== CTHT_0072360 Putative UPF0619 GPI-anchored membrane protein, Chaetomium thermophilum ==

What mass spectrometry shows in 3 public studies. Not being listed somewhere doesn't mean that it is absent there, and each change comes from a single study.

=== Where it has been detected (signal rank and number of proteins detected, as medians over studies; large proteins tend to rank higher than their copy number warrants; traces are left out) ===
- cultured cells | no. 920 of 5000 (1 study)
- mycelium | no. 2000 of 3700 (1 study)

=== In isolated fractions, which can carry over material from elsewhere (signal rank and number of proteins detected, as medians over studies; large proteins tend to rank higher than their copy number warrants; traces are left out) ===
- cultured cells, high-molecular-weight SEC fractions | no. 890 of 3000 (1 study)